# Lipoyl synthase, mitochondrial (lip5) in Schizosaccharomyces pombe

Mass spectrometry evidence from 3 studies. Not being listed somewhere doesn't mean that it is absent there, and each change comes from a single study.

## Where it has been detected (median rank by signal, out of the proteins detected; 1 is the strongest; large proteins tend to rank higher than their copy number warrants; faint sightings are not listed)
cultured cells: #1700 of 3000 (2 studies, 1400 to 2000)

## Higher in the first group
phosphate-free medium for 4 h vs before starvation — Schizosaccharomyces pombe whole-cell lysates — 1.3x
phosphate-free medium for 8 h vs before starvation — Schizosaccharomyces pombe whole-cell lysates — 1.3x